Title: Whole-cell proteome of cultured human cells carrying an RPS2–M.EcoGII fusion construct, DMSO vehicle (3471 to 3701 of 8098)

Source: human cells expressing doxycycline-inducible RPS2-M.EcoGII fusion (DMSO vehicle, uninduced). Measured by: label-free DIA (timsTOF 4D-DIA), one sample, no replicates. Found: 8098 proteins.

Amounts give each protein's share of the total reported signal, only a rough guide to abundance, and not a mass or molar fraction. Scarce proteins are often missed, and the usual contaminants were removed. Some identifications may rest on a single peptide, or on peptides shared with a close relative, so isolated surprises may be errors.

Symbol,Name,Share (ppm)
CLN6,Ceroid-lipofuscinosis neuronal protein 6,39
SENP3,Sentrin-specific protease 3,38
PSAP,Prosaposin,38
TAF6,Transcription initiation factor TFIID subunit 6,38
ZNHIT2,Zinc finger HIT domain-containing protein 2,38
PPP4R3B,Serine/threonine-protein phosphatase 4 regulatory subunit 3B,38
KNSTRN,Small kinetochore-associated protein,38
GAK,Cyclin-G-associated kinase,38
MFGE8,Lactadherin,38
DECR1,"2,4-dienoyl-CoA reductase [(3E)-enoyl-CoA-producing], mitochondrial",38
INTS1,Integrator complex subunit 1,38
FAM91A1,Protein FAM91A1,38
GOLGA2,Golgin subfamily A member 2,38
PCMT1,Protein-L-isoaspartate(D-aspartate) O-methyltransferase,38
NIPSNAP3A/NIPSNAP3B,Protein NipSnap homolog 3A,38
RCC1L,RCC1-like G exchanging factor-like protein,38
CLK3,Dual specificity protein kinase CLK3,38
CD2BP2,CD2 antigen cytoplasmic tail-binding protein 2,38
MRPL19,Large ribosomal subunit protein bL19m,38
DALRD3,DALR anticodon-binding domain-containing protein 3,38
TRAPPC5,Trafficking protein particle complex subunit 5,38
UBXN6,UBX domain-containing protein 6,38
DNAJC17,DnaJ homolog subfamily C member 17,38
PSME4,Proteasome activator complex subunit 4,38
CNOT8,CCR4-NOT transcription complex subunit 8,38
WNK1,Serine/threonine-protein kinase WNK1,38
SPOUT1,28S rRNA (uridine-N(3))-methyltransferase,38
GLE1,mRNA export factor GLE1,38
PIK3C3,Phosphatidylinositol 3-kinase catalytic subunit type 3,38
DPF2,Zinc finger protein ubi-d4,38
MRPL1,Large ribosomal subunit protein uL1m,38
CMPK1,UMP-CMP kinase,38
HOOK3,Protein Hook homolog 3,38
TUBB4B,Tubulin beta-4B chain,38
PRPF39,Pre-mRNA-processing factor 39,38
NPC1,NPC intracellular cholesterol transporter 1,38
OCRL,Inositol polyphosphate 5-phosphatase OCRL,38
HOXA10,Homeobox protein Hox-A10,38
RICTOR,Rapamycin-insensitive companion of mTOR,38
FNTB,Protein farnesyltransferase subunit beta,38
TBC1D23,TBC1 domain family member 23,38
INTS14,Integrator complex subunit 14,38
ATPAF2,ATP synthase mitochondrial F1 complex assembly factor 2,38
VAC14,Protein VAC14 homolog,38
BIN1,Myc box-dependent-interacting protein 1,38
HERC5,E3 ISG15--protein ligase HERC5,38
PTAR1,Protein prenyltransferase alpha subunit repeat-containing protein 1,38
GRK6,G protein-coupled receptor kinase 6,38
EOGT,EGF domain-specific O-linked N-acetylglucosamine transferase,38
ENDOD1,Endonuclease domain-containing 1 protein,37
QPRT,Nicotinate-nucleotide pyrophosphorylase [carboxylating],37
SKIC8,Superkiller complex protein 8,37
ALG2,"Alpha-1,3/1,6-mannosyltransferase ALG2",37
LGMN,Legumain,37
KIF1A,Kinesin-like protein KIF1A,37
COL4A2,Collagen alpha-2(IV) chain,37
UPF2,Regulator of nonsense transcripts 2,37
ZYG11B,Protein zyg-11 homolog B,37
SBNO1,Protein strawberry notch homolog 1,37
REPIN1,DNA-binding protein REPIN1,37
BCOR,BCL-6 corepressor,37
HMOX1,Heme oxygenase 1,37
SPR,Sepiapterin reductase,37
MCAM,Cell surface glycoprotein MUC18,37
CPSF4,Cleavage and polyadenylation specificity factor subunit 4,37
NDUFA6,NADH dehydrogenase [ubiquinone] 1 alpha subcomplex subunit 6,37
PNPO,Pyridoxine-5'-phosphate oxidase,37
TBL2,Transducin beta-like protein 2,37
GSTA4,Glutathione S-transferase A4,37
KEAP1,Kelch-like ECH-associated protein 1,37
LENG1,Leukocyte receptor cluster member 1,37
FNBP4,Formin-binding protein 4,37
RAI14,Ankycorbin,37
MCCC1,"Methylcrotonoyl-CoA carboxylase subunit alpha, mitochondrial",37
ASB6,Ankyrin repeat and SOCS box protein 6,37
CSNK2B,Casein kinase II subunit beta,37
BRD3,Bromodomain-containing protein 3,37
TTC19,"Tetratricopeptide repeat protein 19, mitochondrial",37
MTPAP,"Poly(A) RNA polymerase, mitochondrial",37
GOSR2,Golgi SNAP receptor complex member 2,37
B3GAT3,Galactosylgalactosylxylosylprotein 3-beta-glucuronosyltransferase 3,37
OBSL1,Obscurin-like protein 1,37
CENPF,Centromere protein F,37
MAP2K6,Dual specificity mitogen-activated protein kinase kinase 6,37
RNMT,mRNA cap guanine-N(7) methyltransferase,37
OTUD4,OTU domain-containing protein 4,37
UBE4A,Ubiquitin conjugation factor E4 A,37
SLC5A3,Sodium/myo-inositol cotransporter,37
IREB2,Iron-responsive element-binding protein 2,37
HDHD2,Haloacid dehalogenase-like hydrolase domain-containing protein 2,37
ENPP4,Bis(5'-adenosyl)-triphosphatase ENPP4,37
ZC3H7B,Zinc finger CCCH domain-containing protein 7B,37
NOL12,Nucleolar protein 12,37
OTUB2,Ubiquitin thioesterase OTUB2,37
KDM8,Bifunctional peptidase and arginyl-hydroxylase JMJD5,37
KIF21A,Kinesin-like protein KIF21A,37
ELL,RNA polymerase II elongation factor ELL,37
MED17,Mediator of RNA polymerase II transcription subunit 17,37
TSPO,Translocator protein,37
BMI1,Polycomb complex protein BMI-1,37
EXOC8,Exocyst complex component 8,37
DCTD,Deoxycytidylate deaminase,37
NFXL1,NF-X1-type zinc finger protein NFXL1,37
THOC7,THO complex subunit 7,37
IFITM3/IFITM2/IFITM1,Interferon-induced transmembrane protein 3,37
NRF1,Nuclear respiratory factor 1,36
COX7A2L,"Cytochrome c oxidase subunit 7A2-like, mitochondrial",36
TRAM1,Translocating chain-associated membrane protein 1,36
TRAF2,TNF receptor-associated factor 2,36
MAN1A2,"Mannosyl-oligosaccharide 1,2-alpha-mannosidase IB",36
ERGIC1,Endoplasmic reticulum-Golgi intermediate compartment protein 1,36
TMED1,Transmembrane emp24 domain-containing protein 1,36
NCAPH2,Condensin-2 complex subunit H2,36
SMARCAD1,SWI/SNF-related matrix-associated actin-dependent regulator of chromatin subfamily A containing DEAD/H box 1,36
SLC38A1,Sodium-coupled neutral amino acid symporter 1,36
FYN,Tyrosine-protein kinase Fyn,36
WDR55,WD repeat-containing protein 55,36
PCTP,Phosphatidylcholine transfer protein,36
CEP85,Centrosomal protein of 85 kDa,36
ZNF668,Zinc finger protein 668,36
IFT52,Intraflagellar transport protein 52 homolog,36
GPSM1,G-protein-signaling modulator 1,36
ELP4,Elongator complex protein 4,36
SEC14L1,SEC14-like protein 1,36
ELAVL2/ELAVL4/ELAVL3,ELAV-like protein 2,36
UQCC6,Ubiquinol-cytochrome c reductase complex assembly factor 6,36
NSUN6,tRNA (cytosine(72)-C(5))-methyltransferase NSUN6,36
HERC4,Probable E3 ubiquitin-protein ligase HERC4,36
CWC25,Pre-mRNA-splicing factor CWC25 homolog,36
TPRKB,EKC/KEOPS complex subunit TPRKB,36
DNAJC11,DnaJ homolog subfamily C member 11,36
MOXD1,DBH-like monooxygenase protein 1,36
ZHX2,Zinc fingers and homeoboxes protein 2,36
ZNF592,Zinc finger protein 592,36
GALE,UDP-glucose 4-epimerase,36
DIS3L2,DIS3-like exonuclease 2,36
TM9SF1,Transmembrane 9 superfamily member 1,36
DCAF1,DDB1- and CUL4-associated factor 1,36
ZWINT,Outer kinetochore KNL1 complex subunit ZWINT,36
ACTR1B,Beta-centractin,36
TMEM161A,Transmembrane protein 161A,36
UBE3A,Ubiquitin-protein ligase E3A,36
TSR2,Pre-rRNA-processing protein TSR2 homolog,36
SMARCD2,SWI/SNF-related matrix-associated actin-dependent regulator of chromatin subfamily D member 2,36
COG4,Conserved oligomeric Golgi complex subunit 4,36
FARP2,"FERM, ARHGEF and pleckstrin domain-containing protein 2",36
MGST3,"Glutathione S-transferase 3, mitochondrial",36
SEPTIN3,Neuronal-specific septin-3,36
LRRC41,Leucine-rich repeat-containing protein 41,36
ERMP1,Endoplasmic reticulum metallopeptidase 1,36
PDCD4,Programmed cell death protein 4,36
FOXRED1,FAD-dependent oxidoreductase domain-containing protein 1,36
CMC2,COX assembly mitochondrial protein 2 homolog,36
ZC3H18,Zinc finger CCCH domain-containing protein 18,36
CHKA,Choline kinase alpha,36
FYTTD1,UAP56-interacting factor,36
IFT74,Intraflagellar transport protein 74 homolog,36
ARHGAP8,Rho GTPase-activating protein 8,36
PPT1,Palmitoyl-protein thioesterase 1,36
ISCA1,"Iron-sulfur cluster assembly 1 homolog, mitochondrial",36
PPIP5K2,Inositol hexakisphosphate and diphosphoinositol-pentakisphosphate kinase 2,36
PSMG3,Proteasome assembly chaperone 3,36
TRIM4,E3 ubiquitin-protein ligase TRIM4,36
COA6,Cytochrome c oxidase assembly factor 6 homolog,36
NCEH1,Neutral cholesterol ester hydrolase 1,36
ASF1A,Histone chaperone ASF1A,36
STAG1,Cohesin subunit SA-1,36
DDX28,Probable ATP-dependent RNA helicase DDX28,36
POGLUT1,Protein O-glucosyltransferase 1,36
SUDS3,Sin3 histone deacetylase corepressor complex component SDS3,36
PIGT,GPI-anchor transamidase component PIGT,36
VPS26C,Vacuolar protein sorting-associated protein 26C,36
PITPNA,Phosphatidylinositol transfer protein alpha isoform,36
BRAP,BRCA1-associated protein,36
CCZ1B/CCZ1,Vacuolar fusion protein CCZ1 homolog B,36
RB1,Retinoblastoma-associated protein,35
MPHOSPH8,M-phase phosphoprotein 8,35
FBXO5,F-box only protein 5,35
ZCCHC10,Zinc finger CCHC domain-containing protein 10,35
POFUT2,GDP-fucose protein O-fucosyltransferase 2,35
DPM3,Dolichol-phosphate mannosyltransferase subunit 3,35
KIF3A,Kinesin-like protein KIF3A,35
CBX2,Chromobox protein homolog 2,35
ZCCHC8,Zinc finger CCHC domain-containing protein 8,35
DCAF11,DDB1- and CUL4-associated factor 11,35
ATG5,Autophagy protein 5,35
KLHDC4,Kelch domain-containing protein 4,35
TOM1L1,TOM1-like protein 1,35
WDR91,WD repeat-containing protein 91,35
POLB,DNA polymerase beta,35
HAX1,HCLS1-associated protein X-1,35
GGA2,ADP-ribosylation factor-binding protein GGA2,35
TNIP1,TNFAIP3-interacting protein 1,35
MMACHC,Cyanocobalamin reductase / alkylcobalamin dealkylase,35
MRPL34,Large ribosomal subunit protein bL34m,35
RSF1,Remodeling and spacing factor 1,35
RNF149,E3 ubiquitin-protein ligase RNF149,35
TADA1,Transcriptional adapter 1,35
LAMC1,Laminin subunit gamma-1,35
SPRYD3,SPRY domain-containing protein 3,35
ATG9A,Autophagy-related protein 9A,35
ERCC3,General transcription and DNA repair factor IIH helicase/translocase subunit XPB,35
YPEL5,Protein yippee-like 5,35
KAT8,Histone acetyltransferase KAT8,35
GCC1,GRIP and coiled-coil domain-containing protein 1,35
COG2,Conserved oligomeric Golgi complex subunit 2,35
NAP1L1,Nucleosome assembly protein 1-like 1,35
SLC25A21,Mitochondrial 2-oxodicarboxylate carrier,35
UBN2,Ubinuclein-2,35
HLA-G,"HLA class I histocompatibility antigen, alpha chain G",35
MTIF2,"Translation initiation factor IF-2, mitochondrial",35
GIT2,ARF GTPase-activating protein GIT2,35
METTL14,N(6)-adenosine-methyltransferase non-catalytic subunit METTL14,35
RIOK2,Serine/threonine-protein kinase RIO2,35
MAP3K2/MAP3K3,Mitogen-activated protein kinase kinase kinase 2,35
LIPA,Lysosomal acid lipase/cholesteryl ester hydrolase,35
BRAF,Serine/threonine-protein kinase B-raf,35
FIS1,Mitochondrial fission 1 protein,35
ZNF280C,Zinc finger protein 280C,35
KDM2A,Lysine-specific demethylase 2A,35
GGCX,Vitamin K-dependent gamma-carboxylase,35
BROX,BRO1 domain-containing protein BROX,35
PI4KB,Phosphatidylinositol 4-kinase beta,35
FASTKD2,"FAST kinase domain-containing protein 2, mitochondrial",35
WBP4,WW domain-binding protein 4,35
NOL8,Nucleolar protein 8,35
CLTB,Clathrin light chain B,35
PAFAH1B3,Platelet-activating factor acetylhydrolase IB subunit alpha1,35
CERS6,Ceramide synthase 6,35
UQCRB,Cytochrome b-c1 complex subunit 7,35
QPCTL,Glutaminyl-peptide cyclotransferase-like protein,35